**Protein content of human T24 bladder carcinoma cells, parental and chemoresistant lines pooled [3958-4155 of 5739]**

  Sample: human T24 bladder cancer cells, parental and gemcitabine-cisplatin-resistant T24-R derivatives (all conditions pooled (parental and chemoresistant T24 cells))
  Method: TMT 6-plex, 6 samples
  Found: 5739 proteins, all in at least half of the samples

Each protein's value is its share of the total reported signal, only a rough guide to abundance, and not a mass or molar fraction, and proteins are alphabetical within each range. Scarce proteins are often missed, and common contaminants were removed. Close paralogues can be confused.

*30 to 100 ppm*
{"Id": "A8K2Q6", "Protein id": "A8K2Q6"}
{"Id": "A8K556", "Protein id": "A8K556"}
{"Id": "A8KAP4", "Protein id": "A8KAP4"}
{"Id": "ADGRE5", "Protein id": "P48960"}
{"Id": "AKAP8L", "Protein id": "A0A7P0TAE3"}
{"Id": "AMPD3", "Protein id": "Q01432"}
{"Id": "ANKRD28", "Protein id": "A0A024R2I9"}
{"Id": "ANKRD40", "Protein id": "Q6AI12"}
{"Id": "ANKRD50", "Protein id": "Q9ULJ7"}
{"Id": "APOL2", "Protein id": "Q9BQE5"}
{"Id": "ARHGEF12", "Protein id": "A0A2X0SFF5"}
{"Id": "ASB6", "Protein id": "Q9NWX5"}
{"Id": "ATG16L1", "Protein id": "Q17RG0"}
{"Id": "ATL2", "Protein id": "Q8NHH9"}
{"Id": "ATP8B1", "Protein id": "A0A3B3IRQ1"}
{"Id": "B2R636", "Protein id": "B2R636"}
{"Id": "B2R6X8", "Protein id": "B2R6X8"}
{"Id": "B2RAT5", "Protein id": "B2RAT5"}
{"Id": "B2RDU2", "Protein id": "B2RDU2"}
{"Id": "B3KSC0", "Protein id": "B3KSC0"}
{"Id": "B4DDM0", "Protein id": "B4DDM0"}
{"Id": "B4DGM5", "Protein id": "B4DGM5"}
{"Id": "B4DGY1", "Protein id": "B4DGY1"}
{"Id": "B4DI54", "Protein id": "B4DI54"}
{"Id": "B4DIZ6", "Protein id": "B4DIZ6"}
{"Id": "B4DTG3", "Protein id": "B4DTG3"}
{"Id": "B4DWZ3", "Protein id": "B4DWZ3"}
{"Id": "B4DZF1", "Protein id": "B4DZF1"}
{"Id": "B4E0X8", "Protein id": "B4E0X8"}
{"Id": "B7Z322", "Protein id": "B7Z322"}
{"Id": "C1orf52", "Protein id": "Q8N6N3"}
{"Id": "C2orf49", "Protein id": "Q9BVC5"}
{"Id": "CAPN7", "Protein id": "Q9Y6W3"}
{"Id": "CBLL1", "Protein id": "Q75N03"}
{"Id": "CBX8", "Protein id": "Q9HC52"}
{"Id": "CD109", "Protein id": "Q6YHK3"}
{"Id": "CDC42EP2", "Protein id": "O14613"}
{"Id": "CDCA8", "Protein id": "Q53HL2"}
{"Id": "CEP41", "Protein id": "A0A6Q8PH03"}
{"Id": "CGAS", "Protein id": "Q8N884"}
{"Id": "CHMP2A", "Protein id": "M0R1T5"}
{"Id": "CHMP2B", "Protein id": "B2RE76"}
{"Id": "CHMP3", "Protein id": "Q9Y3E7"}
{"Id": "CHPF2", "Protein id": "A0A8I5KRN5"}
{"Id": "CIZ1", "Protein id": "F5H2X7"}
{"Id": "CKAP2", "Protein id": "B2RMQ4"}
{"Id": "CLPP", "Protein id": "Q16740"}
{"Id": "COMMD1", "Protein id": "Q8N668"}
{"Id": "COMTD1", "Protein id": "Q86VU5"}
{"Id": "CRSP8", "Protein id": "A0A024R8B7"}
{"Id": "CTU1", "Protein id": "Q7Z7A3"}
{"Id": "CWC27", "Protein id": "Q6UX04"}
{"Id": "CYGB", "Protein id": "K7EMC7"}
{"Id": "DAPK3", "Protein id": "O43293"}
{"Id": "DERL2", "Protein id": "Q9GZP9"}
{"Id": "DHRS7B", "Protein id": "A0A0C4DGQ8"}
{"Id": "DIP2A", "Protein id": "Q14689"}
{"Id": "DKFZp686M088", "Protein id": "Q68DH9"}
{"Id": "DMAC2L", "Protein id": "Q99766"}
{"Id": "DNM1L", "Protein id": "O00429"}
{"Id": "EEFSEC", "Protein id": "P57772"}
{"Id": "EHMT2", "Protein id": "A2ABF8"}
{"Id": "EIF2B2", "Protein id": "Q9BPX4"}
{"Id": "EML2", "Protein id": "O95834"}
{"Id": "EXD2", "Protein id": "Q9NVH0"}
{"Id": "EZH2", "Protein id": "Q15910"}
{"Id": "FADS1", "Protein id": "A0A0A0MR51"}
{"Id": "FARP2", "Protein id": "O94887"}
{"Id": "FARS2", "Protein id": "A0A3B3ITR6"}
{"Id": "FCHO2", "Protein id": "H7BXJ4"}
{"Id": "FSAF1", "Protein id": "Q8NDD1"}
{"Id": "FSTL1", "Protein id": "Q12841"}
{"Id": "GABARAP", "Protein id": "O95166"}
{"Id": "GATC", "Protein id": "O43716"}
{"Id": "GLIPR2", "Protein id": "Q9H4G4"}
{"Id": "GLOD4", "Protein id": "I3L3Q4"}
{"Id": "GOSR1", "Protein id": "E9PCW1"}
{"Id": "GPN3", "Protein id": "Q9UHW5"}
{"Id": "GUF1", "Protein id": "Q8N442"}
{"Id": "hCG_2003792", "Protein id": "A0A024R5Q1"}
{"Id": "HEL-S-298", "Protein id": "V9HW32"}
{"Id": "HERC5", "Protein id": "Q9UII4"}
{"Id": "HIP1", "Protein id": "O00291"}
{"Id": "HMHA1", "Protein id": "Q8IYN3"}
{"Id": "HNRPK", "Protein id": "Q5EC54"}
{"Id": "HSD17B7", "Protein id": "P56937"}
{"Id": "IFT20", "Protein id": "A0A024QZ08"}
{"Id": "IFT27", "Protein id": "Q9BW83"}
{"Id": "INTS6", "Protein id": "Q9UL03"}
{"Id": "IP6K1", "Protein id": "C9JNA8"}
{"Id": "ISCA2", "Protein id": "Q86U28"}
{"Id": "ISCU", "Protein id": "F5H5N2"}
{"Id": "ITM2C", "Protein id": "Q9NQX7"}
{"Id": "KCTD14", "Protein id": "Q9BQ13"}
{"Id": "LGALSL", "Protein id": "Q3ZCW2"}
{"Id": "LSM8", "Protein id": "O95777"}
{"Id": "MAP3K7", "Protein id": "O43318"}
{"Id": "MBD2", "Protein id": "Q9UBB5"}
{"Id": "MCAT", "Protein id": "Q8IVS2"}
{"Id": "MED8", "Protein id": "Q96G25"}
{"Id": "MFSD5", "Protein id": "Q6N075"}
{"Id": "MIDEAS", "Protein id": "Q6PJG2"}
{"Id": "MIF4GD", "Protein id": "A0A0S2Z5T5"}
{"Id": "MMTAG2", "Protein id": "Q9BU76"}
{"Id": "MPG", "Protein id": "P29372"}
{"Id": "MRPL32", "Protein id": "A4D1V4"}
{"Id": "MRPL53", "Protein id": "Q96EL3"}
{"Id": "MRPS26", "Protein id": "Q9BYN8"}
{"Id": "MTARC2", "Protein id": "Q969Z3"}
{"Id": "MTHFS", "Protein id": "A0A0U1RQM3"}
{"Id": "NDUFA13", "Protein id": "Q9P0J0"}
{"Id": "NDUFA5", "Protein id": "Q16718"}
{"Id": "NDUFA6", "Protein id": "A0A2Y9D025"}
{"Id": "NES", "Protein id": "D3DVC4"}
{"Id": "NFIC", "Protein id": "Q6FI30"}
{"Id": "NME2P1", "Protein id": "O60361"}
{"Id": "NOL3", "Protein id": "H3BUN4"}
{"Id": "NOMO1", "Protein id": "A0A0G2JN29"}
{"Id": "NSMCE3", "Protein id": "Q96MG7"}
{"Id": "OTUD7B", "Protein id": "Q5SZ59"}
{"Id": "OXNAD1", "Protein id": "Q96HP4"}
{"Id": "PARP2", "Protein id": "G3V167"}
{"Id": "PATJ", "Protein id": "Q8NI35"}
{"Id": "PCBD1", "Protein id": "P61457"}
{"Id": "PDZD11", "Protein id": "Q5EBL8"}
{"Id": "PHF10", "Protein id": "Q8WUB8"}
{"Id": "PHF2", "Protein id": "O75151"}
{"Id": "PHF3", "Protein id": "Q92576"}
{"Id": "PHKG2", "Protein id": "J3KNN3"}
{"Id": "PKD2", "Protein id": "Q13563"}
{"Id": "PLCG1", "Protein id": "Q4LE43"}
{"Id": "PLEKHO2", "Protein id": "Q8TD55"}
{"Id": "PLP2", "Protein id": "Q04941"}
{"Id": "POLE4", "Protein id": "Q9NR33"}
{"Id": "POLR2J", "Protein id": "P52435"}
{"Id": "PPCS", "Protein id": "Q9HAB8"}
{"Id": "PPP1R21", "Protein id": "Q6ZMI0"}
{"Id": "PPP1R9B", "Protein id": "Q96SB3"}
{"Id": "PRKAG2", "Protein id": "A0A494C1K7"}
{"Id": "PRPF39", "Protein id": "Q86UA1"}
{"Id": "PTER", "Protein id": "Q96BW5"}
{"Id": "PTP4A2", "Protein id": "Q12974"}
{"Id": "PTS", "Protein id": "Q03393"}
{"Id": "PUS7L", "Protein id": "Q9H0K6"}
{"Id": "Q53HS0", "Protein id": "Q53HS0"}
{"Id": "Q86U75", "Protein id": "Q86U75"}
{"Id": "RAB43", "Protein id": "Q86YS6"}
{"Id": "RAB8A", "Protein id": "P61006"}
{"Id": "RALB", "Protein id": "P11234"}
{"Id": "RBFOX2", "Protein id": "O43251"}
{"Id": "RBM7", "Protein id": "J3KPD3"}
{"Id": "RDH14", "Protein id": "Q9HBH5"}
{"Id": "RIN2", "Protein id": "Q8WYP3"}
{"Id": "RPIA", "Protein id": "Q53R32"}
{"Id": "RRP9", "Protein id": "O43818"}
{"Id": "RTKN", "Protein id": "Q9BST9"}
{"Id": "RTN4IP1", "Protein id": "Q8WWV3"}
{"Id": "SAC3D1", "Protein id": "F8WC89"}
{"Id": "SEC11C", "Protein id": "K7EJQ7"}
{"Id": "SGTB", "Protein id": "Q96EQ0"}
{"Id": "SLC29A1", "Protein id": "Q99808"}
{"Id": "SLC5A3", "Protein id": "P53794"}
{"Id": "SPG7", "Protein id": "A0A2R8Y4Y7"}
{"Id": "SPINDOC", "Protein id": "Q9BUA3"}
{"Id": "SRCAP", "Protein id": "A0A0A0MS59"}
{"Id": "SRSF4", "Protein id": "A0A0D9SEM4"}
{"Id": "STEEP1", "Protein id": "Q9H5V9"}
{"Id": "STX10", "Protein id": "O60499"}
{"Id": "SYDE1", "Protein id": "A0A2X0SFL9"}
{"Id": "TERF2", "Protein id": "Q15554"}
{"Id": "TIMM17A", "Protein id": "Q99595"}
{"Id": "TIMMDC1", "Protein id": "Q9NPL8"}
{"Id": "TLK2", "Protein id": "Q86UE8"}
{"Id": "TMED1", "Protein id": "Q13445"}
{"Id": "TMEM165", "Protein id": "Q9HC07"}
{"Id": "TMEM230", "Protein id": "A0A087WTT2"}
{"Id": "TMEM38B", "Protein id": "Q9NVV0"}
{"Id": "TONSL", "Protein id": "Q96HA7"}
{"Id": "TOR1AIP1", "Protein id": "Q5JTV8"}
{"Id": "TRADD", "Protein id": "Q15628"}
{"Id": "TRIM4", "Protein id": "Q9C037"}
{"Id": "TRMT11", "Protein id": "Q7Z4G4"}
{"Id": "TSC2", "Protein id": "X5D9D6"}
{"Id": "TSPAN4", "Protein id": "E9PN41"}
{"Id": "TXNRD2", "Protein id": "A0A182DWF2"}
{"Id": "UBTF", "Protein id": "P17480"}
{"Id": "UBXN6", "Protein id": "Q9BZV1"}
{"Id": "UNG", "Protein id": "P13051"}
{"Id": "USP28", "Protein id": "Q96RU2"}
{"Id": "VKORC1L1", "Protein id": "Q8N0U8"}
{"Id": "VPS36", "Protein id": "Q86VN1"}
{"Id": "WASH2P", "Protein id": "Q6VEQ5"}
{"Id": "WASHC2C", "Protein id": "Q9Y4E1"}
{"Id": "WDR45", "Protein id": "A0A024QYW6"}
{"Id": "XPNPEP3", "Protein id": "Q9NQH7"}
{"Id": "ZBTB33", "Protein id": "Q86T24"}
{"Id": "ZC3HAV1L", "Protein id": "Q96H79"}
{"Id": "ZNF593", "Protein id": "O00488"}